Lysine acetylation sites in human HAP1 cells after 24 hours of the HDAC inhibitor MS-275 [1-241 of 1450]

Wild-type human HAP1 cells were treated with 3 µM MS-275 (entinostat), an inhibitor of HDAC1, HDAC2 and HDAC3, for 24 hours and compared with untreated cells. Acetyl-lysine peptides were enriched by immunoaffinity after isobaric labelling, and sites were measured by mass spectrometry.

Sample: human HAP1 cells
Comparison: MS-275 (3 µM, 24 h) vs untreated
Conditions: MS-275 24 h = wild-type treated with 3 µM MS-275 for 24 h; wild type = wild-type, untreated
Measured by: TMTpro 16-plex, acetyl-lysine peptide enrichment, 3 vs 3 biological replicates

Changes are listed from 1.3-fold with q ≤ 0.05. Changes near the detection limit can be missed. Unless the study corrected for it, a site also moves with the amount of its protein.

Of 19764 acetylation sites tested, 906 were higher and 544 lower in “MS-275 24 h” than in “wild type”.

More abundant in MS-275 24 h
Metastasis-associated protein MTA2 (MTA2 K592) [O94776]: 13×; BCL-6 corepressor-like protein 1 (BCORL1 K1437) [Q5H9F3]: 11×; Nuclear receptor corepressor 1 (NCOR1 K1412) [O75376]: 8.2×; Zinc finger protein 217 (ZNF217 K853) [O75362]: 8.1×; Nuclear receptor corepressor 2 (NCOR2 K567) [Q9Y618]: 6.7×; Histone H2B type 1-A (H2BC1 K22) [Q96A08]: 6.6×; Histone H2B type 1-C/E/F/G/I (H2BC4 K6) [P62807]: 6.2×; Zinc finger protein 609 (ZNF609 K651) [O15014]: 6.1×; REST corepressor 1 (RCOR1 K14) [Q9UKL0]: 5.7×; Zinc finger protein 608 (ZNF608 K727) [Q9ULD9]: 5.7×; Methyltransferase-like protein 25B (METTL25B K15) [Q96FB5]: 5.1×; Histone H2B type 1-B (H2BC3 K21) [P33778]: 5.1×; Zinc finger protein 512 (ZNF512 K119) [Q96ME7]: 4.8×; Histone H2B type 3-B (H2BC26 K6) [Q8N257]: 4.4×; THOP1 K7 [K7EP46]: 4.4×; Histone H2B type 1-N (H2BC15 K6) [Q99877]: 4.4×; Protein AF-9 (MLLT3 K283) [P42568]: 4.3×; Histone deacetylase 1 (HDAC1 K438) [Q13547]: 4.2×; Histone H2B type 1-D (H2BC5 K6) [P58876]: 4.2×; Zinc finger protein 609 (ZNF609 K157) [O15014]: 4.1×; High mobility group protein HMGI-C (HMGA2 K26) [P52926]: 4.1×.
Chromosome-associated kinesin KIF4A (KIF4A K593) [O95239]: 4×; PR domain zinc finger protein 2 (PRDM2 K690) [Q13029]: 4×; Ras-responsive element-binding protein 1 (RREB1 K189) [Q92766]: 3.8×; Transcription factor 20 (TCF20 K1281) [Q9UGU0]: 3.8×; Histone H2B type 1-H (H2BC9 K6) [Q93079]: 3.8×; Transcription factor 20 (TCF20 K1267) [Q9UGU0]: 3.8×; Alpha-internexin (INA K290) [Q16352]: 3.7×; Zinc finger protein 217 (ZNF217 K373) [O75362]: 3.7×; Nucleolin (NCL K79) [P19338]: 3.5×; SWI/SNF complex subunit SMARCC2 (SMARCC2 K326) [Q8TAQ2]: 3.5×; Zinc finger protein 608 (ZNF608 K1168) [Q9ULD9]: 3.4×; Arginine-glutamic acid dipeptide repeats protein (RERE K1158) [Q9P2R6]: 3.3×; Pyruvate dehydrogenase E1 component subunit alpha, somatic form, mitochondrial (PDHA1 K385) [P08559]: 3.3×; Transducin-like enhancer protein 4 (TLE4 K230) [Q04727]: 3.2×; Centromere protein V (CENPV K11) [Q7Z7K6]: 3.2×; Zinc finger SWIM domain-containing protein 6 (ZSWIM6 K12) [Q9HCJ5]: 3.2×; Nuclear receptor coactivator 6 (NCOA6 K2058) [Q14686]: 3.2×; StAR-related lipid transfer protein 9 (STARD9 K570) [Q9P2P6]: 3.2×; Flap endonuclease 1 (FEN1 K375) [P39748]: 3.2×; mRNA-capping enzyme (RNGTT K502) [O60942]: 3.2×; AT-rich interactive domain-containing protein 3B (ARID3B K120) [Q8IVW6]: 3.1×.
Ski oncogene (SKI K652) [P12755]: 3.1×; Phosphatidylinositol 4-phosphate 3-kinase C2 domain-containing subunit alpha (PIK3C2A K539) [O00443]: 3.1×; Protein cholesin (CHLSN K14) [Q9BRJ6]: 3.1×; Inorganic pyrophosphatase 2, mitochondrial (PPA2 K81) [Q9H2U2]: 3.1×; Ankyrin repeat domain-containing protein 17 (ANKRD17 K1670) [O75179]: 3.1×; Translation machinery-associated protein 7 (TMA7 K13) [Q9Y2S6]: 3.1×; Eomesodermin homolog (EOMES K641) [O95936]: 3×; Zinc finger protein 512 (ZNF512 K100) [Q96ME7]: 3×; Protein FAM186B (FAM186B K767) [Q8IYM0]: 3×; Prelamin-A/C (LMNA K417) [P02545]: 3×; Nuclear receptor corepressor 2 (NCOR2 K1273) [Q9Y618]: 3×; Anillin (ANLN K647) [Q9NQW6]: 3×; Bromodomain-containing protein 2 (BRD2 K342) [P25440]: 3×; Splicing factor 1 (SF1 K15) [Q15637]: 3×; Insulin gene enhancer protein ISL-2 (ISL2 K201) [Q96A47]: 2.9×; Nucleolin (NCL K87) [P19338]: 2.9×; Integrator complex subunit 9 (INTS9 K566) [Q9NV88]: 2.8×; Bromodomain-containing protein 2 (BRD2 K614) [P25440]: 2.8×; High mobility group protein HMGI-C (HMGA2 K90) [P52926]: 2.8×; Cyclin-dependent kinase 12 (CDK12 K139) [Q9NYV4]: 2.8×; Coiled-coil domain-containing protein 18 (CCDC18 K822) [Q5T9S5]: 2.8×.
Nucleolin (NCL K95) [P19338]: 2.8×; Deoxynucleoside triphosphate triphosphohydrolase SAMHD1 (SAMHD1 K11) [Q9Y3Z3]: 2.7×; Nuclear ubiquitous casein and cyclin-dependent kinase substrate 1 (NUCKS1 K184) [Q9H1E3]: 2.7×; E3 ubiquitin-protein ligase RBBP6 (RBBP6 K1207) [Q7Z6E9]: 2.7×; DNA repair protein complementing XP-C cells (XPC K72) [Q01831]: 2.7×; Transcription cofactor vestigial-like protein 3 (VGLL3 K44) [A8MV65]: 2.7×; High mobility group nucleosome-binding domain-containing protein 3 (HMGN3 K55) [Q15651]: 2.7×; UPF0690 protein C1orf52 (C1orf52 K179) [Q8N6N3]: 2.7×; Bromodomain-containing protein 4 (BRD4 K585) [O60885]: 2.7×; Excitatory amino acid transporter 2 (SLC1A2 K157) [P43004]: 2.6×; AT-rich interactive domain-containing protein 5B (ARID5B K1026) [Q14865]: 2.6×; Retinoic acid-induced protein 1 (RAI1 K1083) [Q7Z5J4]: 2.6×; Activating signal cointegrator 1 (TRIP4 K88) [Q15650]: 2.6×; Structural maintenance of chromosomes protein 5 (SMC5 K17) [Q8IY18]: 2.6×; Nucleolin (NCL K109) [P19338]: 2.6×; Hepatoma-derived growth factor-related protein 3 (HDGFL3 K141) [Q9Y3E1]: 2.6×; DNA topoisomerase 2-beta (TOP2B K1490) [Q02880]: 2.5×; Coiled-coil domain-containing protein 82 (CCDC82 K208) [Q8N4S0]: 2.5×; Protocadherin-19 (PCDH19 K1141) [Q8TAB3]: 2.5×; Histone H1.4 (H1-4 K136) [P10412]: 2.5×; HIRA-interacting protein 3 (HIRIP3 K184) [Q9BW71]: 2.5×.
Putative transmembrane protein 183BP (TMEM183BP K57) [Q1AE95]: 2.5×; Large ribosomal subunit protein uL11m (MRPL11 K99) [Q9Y3B7]: 2.5×; ATP-dependent DNA helicase Q5 (RECQL5 K869) [O94762]: 2.5×; ELM2 and SANT domain-containing protein 1 (ELMSAN1 K1021) [A0A1C7CYX1]: 2.5×; Nucleolin (NCL K132) [P19338]: 2.5×; Cap-specific mRNA (nucleoside-2'-O-)-methyltransferase 1 (CMTR1 K14) [Q8N1G2]: 2.5×; Oligodendrocyte transcription factor 2 (OLIG2 K69) [Q13516]: 2.5×; U3 small nucleolar RNA-interacting protein 2 (RRP9 K25) [O43818]: 2.5×; Histone-lysine N-methyltransferase SETD2 (SETD2 K1703) [Q9BYW2]: 2.5×; Transducin-like enhancer protein 4 (TLE4 K281) [Q04727]: 2.5×; Histone H1.2 (H1-2 K168) [P16403]: 2.4×; Nucleolar and coiled-body phosphoprotein 1 (NOLC1 K110) [Q14978]: 2.4×; Huntingtin-interacting protein 1-related protein (HIP1R K92) [O75146]: 2.4×; Terminal nucleotidyltransferase 4B (TENT4B K557) [Q8NDF8]: 2.4×; DNA topoisomerase 2-alpha (TOP2A K1484) [P11388]: 2.4×; Heterogeneous nuclear ribonucleoproteins C1/C2 (HNRNPC K157) [P07910]: 2.4×; Ubinuclein-2 (UBN2 K1148) [Q6ZU65]: 2.4×; Homeobox protein Hox-D8 (HOXD8 K12) [P13378]: 2.4×; Histone H1.10 (H1-10 K195) [Q92522]: 2.4×; High mobility group protein B2 (HMGB2 K182) [P26583]: 2.4×; Metastasis-associated protein MTA2 (MTA2 K595) [O94776]: 2.4×.
Cell division cycle-associated 7-like protein (CDCA7L K151) [Q96GN5]: 2.4×; Protein capicua homolog (CIC K2238) [Q96RK0]: 2.3×; Peregrin (BRPF1 K896) [P55201]: 2.3×; Histone H2B type 1-C/E/F/G/I (H2BC4 K21) [P62807]: 2.3×; Histone H1.2 (H1-2 K191) [P16403]: 2.3×; Myoneurin (MYNN K346) [Q9NPC7]: 2.3×; G patch domain-containing protein 8 (GPATCH8 K1150) [Q9UKJ3]: 2.3×; Myb-binding protein 1A (MYBBP1A K125) [Q9BQG0]: 2.3×; Nucleolin (NCL K102) [P19338]: 2.3×; Histone deacetylase complex subunit SAP30 (SAP30 K91) [O75446]: 2.3×; AF4/FMR2 family member 4 (AFF4 K627) [Q9UHB7]: 2.3×; Protein SET (SET K13) [Q01105]: 2.3×; Integrator complex subunit 12 (INTS12 K309) [Q96CB8]: 2.3×; Programmed cell death protein 4 (PDCD4 K115) [Q53EL6]: 2.3×; Phospholipid-transporting ATPase ABCA1 (ABCA1 K1006) [O95477]: 2.3×; PR domain zinc finger protein 2 (PRDM2 K1625) [Q13029]: 2.3×.

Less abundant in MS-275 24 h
Nipped-B-like protein (NIPBL K336) [Q6KC79]: 2.5×; E1A-binding protein p400 (EP400 K733) [Q96L91]: 2.4×; CREB/ATF bZIP transcription factor (CREBZF K208) [Q9NS37]: 2.2×; CASP8-associated protein 2 (CASP8AP2 K1343) [Q9UKL3]: 2.1×; Probable E3 ubiquitin-protein ligase HERC1 (HERC1 K4174) [Q15751]: 2.1×; CREB-binding protein (CREBBP K1620) [Q92793]: 2×; Methylcytosine dioxygenase TET3 (TET3 K1623) [O43151]: 2×; Bromodomain-containing protein 8 (BRD8 K481) [Q9H0E9]: 2×; Leucine-rich repeat-containing protein 41 (LRRC41 K375) [Q15345]: 1.9×; Methylcytosine dioxygenase TET2 (TET2 K53) [Q6N021]: 1.9×; E3 SUMO-protein ligase ZNF451 (ZNF451 K77) [Q9Y4E5]: 1.9×; Zinc finger protein 292 (ZNF292 K2612) [O60281]: 1.9×; T-box transcription factor TBX5 (TBX5 K339) [Q99593]: 1.9×; Protein NPAT (NPAT K429) [Q14207]: 1.9×; Centrosome-associated protein ALMS1 (ALMS1 K3058) [Q8TCU4]: 1.9×.
Phosphorylated adapter RNA export protein (PHAX K112) [Q9H814]: 1.9×; Nipped-B-like protein (NIPBL K565) [Q6KC79]: 1.9×; Nuclear envelope pore membrane protein POM 121 (POM121 K453) [Q96HA1]: 1.9×; Zinc finger protein 292 (ZNF292 K2633) [O60281]: 1.8×; Transcription factor E2F2 (E2F2 K270) [Q14209]: 1.8×; Histone H3.3 (H3-3A K37) [P84243]: 1.8×; Acidic leucine-rich nuclear phosphoprotein 32 family member E (ANP32E K254) [Q9BTT0]: 1.8×; SR-related and CTD-associated factor 8 (SCAF8 K999) [Q9UPN6]: 1.8×; Zinc finger and BTB domain-containing protein 7A (ZBTB7A K536) [O95365]: 1.8×; Hepatocyte nuclear factor 3-alpha (FOXA1 K160) [P55317]: 1.8×; Methylcytosine dioxygenase TET2 (TET2 K948) [Q6N021]: 1.8×; CREB/ATF bZIP transcription factor (CREBZF K312) [Q9NS37]: 1.8×; 2-oxoisovalerate dehydrogenase subunit alpha, mitochondrial (BCKDHA K224) [P12694]: 1.8×; Histone-lysine N-methyltransferase KMT5B (KMT5B K20) [Q4FZB7]: 1.8×; Remodeling and spacing factor 1 (RSF1 K662) [Q96T23]: 1.8×.
Transcription factor AP-4 (TFAP4 K187) [Q01664]: 1.8×; Transcription intermediary factor 1-alpha (TRIM24 K891) [O15164]: 1.8×; Ubiquitin-conjugating enzyme E2 E3 (UBE2E3 K58) [Q969T4]: 1.7×; Probable global transcription activator SNF2L1 (SMARCA1 K71) [P28370]: 1.7×; Proline-rich protein 12 (PRR12 K416) [Q9ULL5]: 1.7×; Homeobox protein aristaless-like 4 (ALX4 K42) [Q9H161]: 1.7×; Probable ATP-dependent RNA helicase DDX46 (DDX46 K776) [Q7L014]: 1.7×; Zinc finger CCCH domain-containing protein 18 (ZC3H18 K814) [Q86VM9]: 1.7×; Histone-lysine N-methyltransferase SETD1B (SETD1B K979) [Q9UPS6]: 1.7×; DNA methyltransferase 1-associated protein 1 (DMAP1 K462) [Q9NPF5]: 1.7×; WW domain-binding protein 11 (WBP11 K13) [Q9Y2W2]: 1.7×; Histone-lysine N-methyltransferase 2A (KMT2A K2958) [Q03164]: 1.7×; WW domain-binding protein 11 (WBP11 K372) [Q9Y2W2]: 1.7×; Proline-rich protein 12 (PRR12 K390) [Q9ULL5]: 1.7×; Nuclear receptor coactivator 2 (NCOA2 K751) [Q15596]: 1.7×.
Cellular tumor antigen p53 (TP53 K305) [P04637]: 1.7×; Histone-lysine N-methyltransferase SETD2 (SETD2 K376) [Q9BYW2]: 1.7×; CREB/ATF bZIP transcription factor (CREBZF K184) [Q9NS37]: 1.7×; GA-binding protein subunit beta-2 (GABPB2 K341) [Q8TAK5]: 1.7×; Nuclear pore complex protein Nup50 (NUP50 K8) [Q9UKX7]: 1.7×; Protein PBDC1 (PBDC1 K177) [Q9BVG4]: 1.7×; E3 SUMO-protein ligase ZBED1 (ZBED1 K113) [O96006]: 1.7×; Protein AF1q (MLLT11 K47) [Q13015]: 1.7×; Histone-lysine N-methyltransferase 2A (KMT2A K2818) [Q03164]: 1.6×; Probable global transcription activator SNF2L1 (SMARCA1 K135) [P28370]: 1.6×; Methylcytosine dioxygenase TET3 (TET3 K819) [O43151]: 1.6×; Phosphorylated adapter RNA export protein (PHAX K183) [Q9H814]: 1.6×; DNA ligase 1 (LIG1 K22) [P18858]: 1.6×; Protein NPAT (NPAT K242) [Q14207]: 1.6×; Zinc finger CCCH domain-containing protein 11A (ZC3H11A K518) [O75152]: 1.6×.
Putative Polycomb group protein ASXL2 (ASXL2 K1022) [Q76L83]: 1.6×; Protein SON (SON K2055) [P18583]: 1.6×; Zinc finger protein Rlf (RLF K1740) [Q13129]: 1.6×; Forkhead box protein M1 (FOXM1 K105) [Q08050]: 1.6×; Breast cancer anti-estrogen resistance protein 1 (BCAR1 K425) [P56945]: 1.6×; Nuclear receptor coactivator 2 (NCOA2 K99) [Q15596]: 1.6×; Nuclear valosin-containing protein-like (NVL K70) [O15381]: 1.6×; Chromatin modification-related protein MEAF6 (MEAF6 K69) [Q9HAF1]: 1.6×; Bromodomain-containing protein 8 (BRD8 K85) [Q9H0E9]: 1.6×; Sodium channel modifier 1 (SCNM1 K157) [Q9BWG6]: 1.6×; Nuclear receptor coactivator 2 (NCOA2 K78) [Q15596]: 1.6×; Mastermind-like protein 1 (MAML1 K278) [Q92585]: 1.6×; Protein SON (SON K106) [P18583]: 1.6×; Bromodomain and PHD finger-containing protein 3 (BRPF3 K89) [Q9ULD4]: 1.6×; SAFB-like transcription modulator (SLTM K356) [Q9NWH9]: 1.6×.
Bromodomain-containing protein 8 (BRD8 K384) [Q9H0E9]: 1.6×; Heterogeneous nuclear ribonucleoprotein K (HNRNPK K21) [P61978]: 1.6×; Myc-associated zinc finger protein (MAZ K370) [P56270]: 1.6×; Zinc finger protein 646 (ZNF646 K1191) [O15015]: 1.6×; APC membrane recruitment protein 1 (AMER1 K27) [Q5JTC6]: 1.6×; Peroxisome proliferator-activated receptor gamma coactivator-related protein 1 (PPRC1 K1398) [Q5VV67]: 1.6×; Forkhead box protein F2 (FOXF2 K89) [Q12947]: 1.6×; Caskin-2 (CASKIN2 K1164) [Q8WXE0]: 1.6×; CREB-regulated transcription coactivator 2 (CRTC2 K25) [Q53ET0]: 1.6×; Peroxisome proliferator-activated receptor gamma coactivator-related protein 1 (PPRC1 K411) [Q5VV67]: 1.6×; Protein SON (SON K288) [P18583]: 1.6×; Protein SON (SON K1706) [P18583]: 1.6×; General transcription factor II-I (GTF2I K744) [P78347]: 1.6×; Nucleolar protein 14 (NOP14 K334) [P78316]: 1.6×; Methylcytosine dioxygenase TET2 (TET2 K110) [Q6N021]: 1.6×.
Kanadaptin (SLC4A1AP K251) [Q9BWU0]: 1.6×; G patch domain-containing protein 8 (GPATCH8 K1085) [Q9UKJ3]: 1.6×; Histone-lysine N-methyltransferase 2D (KMT2D K3426) [O14686]: 1.6×; SWI/SNF complex subunit SMARCC1 (SMARCC1 K750) [Q92922]: 1.6×; Nuclear ubiquitous casein and cyclin-dependent kinase substrate 1 (NUCKS1 K201) [Q9H1E3]: 1.6×; Bromodomain-containing protein 7 (BRD7 K299) [Q9NPI1]: 1.6×; CASP8-associated protein 2 (CASP8AP2 K341) [Q9UKL3]: 1.6×; Pre-mRNA-splicing factor SYF2 (SYF2 K228) [O95926]: 1.6×; Elongation factor 1-alpha 1 (EEF1A1 K36) [P68104]: 1.6×; Protein NPAT (NPAT K252) [Q14207]: 1.6×; Mitotic-spindle organizing protein 2B (MZT2B K151) [Q6NZ67]: 1.6×; Serine/threonine-protein phosphatase 4 regulatory subunit 3A (PPP4R3A K655) [Q6IN85]: 1.6×; Cyclin-A2 (CCNA2 K95) [P20248]: 1.6×; Unconventional myosin-X (MYO10 K867) [Q9HD67]: 1.6×; Bromodomain-containing protein 7 (BRD7 K71) [Q9NPI1]: 1.6×.
Splicing factor 3A subunit 1 (SF3A1 K486) [Q15459]: 1.6×; Little elongation complex subunit 1 (ICE1 K869) [Q9Y2F5]: 1.5×; Formin-binding protein 4 (FNBP4 K282) [Q8N3X1]: 1.5×; Protein PBDC1 (PBDC1 K193) [Q9BVG4]: 1.5×; Mastermind-like protein 1 (MAML1 K405) [Q92585]: 1.5×; Zinc finger CCCH domain-containing protein 4 (ZC3H4 K397) [Q9UPT8]: 1.5×; Nuclear receptor corepressor 1 (NCOR1 K1345) [O75376]: 1.5×; tRNA-dihydrouridine(47) synthase [NAD(P)(+)]-like (DUS3L K52) [Q96G46]: 1.5×; Zinc finger Ran-binding domain-containing protein 2 (ZRANB2 K54) [O95218]: 1.5×; SAFB-like transcription modulator (SLTM K509) [Q9NWH9]: 1.5×; Integral membrane protein 2A (ITM2A K46) [O43736]: 1.5×; Protein Mis18-alpha (MIS18A K33) [Q9NYP9]: 1.5×; Neuron navigator 3 (NAV3 K482) [Q8IVL0]: 1.5×; Zinc finger protein neuro-d4 (DPF1 K128) [Q92782]: 1.5×; Bromodomain-containing protein 4 (BRD4 K1250) [O60885]: 1.5×.

Corepressor complex subunits lead the rises (MTA2, BCORL1, NCOR1, NCOR2, RCOR1, ZNF217), alongside several N-terminal lysines of histone H2B variants. Sites on CBP, EP400 and TET2/TET3 fall. Because values are not corrected for protein abundance, some changes may reflect altered expression over a day of treatment.